HexCer 18:0;O2/22:0;O

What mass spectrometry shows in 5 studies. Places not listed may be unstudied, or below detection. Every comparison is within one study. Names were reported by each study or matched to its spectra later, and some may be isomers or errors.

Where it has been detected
- brain (Mus musculus)	2 studies
- bone (Homo sapiens)	1 study
- superior frontal white matter (Homo sapiens)	1 study
- superior parietal white matter (Homo sapiens)	1 study
- brown adipose tissue (Mus musculus)	1 study
- eye (Mus musculus)	1 study
- kidney (Mus musculus)	1 study
- liver (Mus musculus)	1 study

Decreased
- light stimulation vs no light stimulation, without crush — optic nerves of C57BL/6J mice — quantified only in uncrushed, no light (n=6)